## Rattus norvegicus Gba3 (Cytosolic beta-glucosidase)

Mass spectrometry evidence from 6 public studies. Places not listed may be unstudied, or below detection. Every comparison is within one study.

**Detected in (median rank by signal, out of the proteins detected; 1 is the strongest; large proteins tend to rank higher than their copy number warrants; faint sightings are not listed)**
  kidney; rank 680 of 6200 (4 studies, 410 to 1100)
  kidney tubules; rank 1100 of 5900 (1 study)
  urine; rank 710 of 1900 (1 study)
  glomerulus; rank 2500 of 6200 (1 study)

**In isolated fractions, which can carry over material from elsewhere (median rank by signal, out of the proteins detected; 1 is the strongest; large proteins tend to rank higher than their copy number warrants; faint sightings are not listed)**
  outer renal cortex, depleted of abundant proteins; rank 250 of 1500 (1 study)
  juxtamedullary renal cortex, depleted of abundant proteins; rank 250 of 1500 (1 study)

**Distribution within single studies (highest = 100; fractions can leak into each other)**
  kidney 100

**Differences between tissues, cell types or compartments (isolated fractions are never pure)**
  kidney vs liver, in Rattus norvegicus: quantified only in kidney (n=3)
  tubules vs glomeruli, after ex vivo perifusion, in Rattus norvegicus: 5.1x higher (n=3)
  testis vs kidney, in Rattus norvegicus: quantified only in kidney (n=4)